# MAPK8 (Stress-activated protein kinase JNK), Gallus gallus

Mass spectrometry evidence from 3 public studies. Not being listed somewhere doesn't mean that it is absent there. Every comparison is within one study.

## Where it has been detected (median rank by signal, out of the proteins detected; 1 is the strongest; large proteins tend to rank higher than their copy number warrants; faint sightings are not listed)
  brain	rank 2000 of 6300 (1 study)
  midbrain	rank 2700 of 5800 (1 study)
  chondrogenic micromass culture	rank 3800 of 5900 (1 study)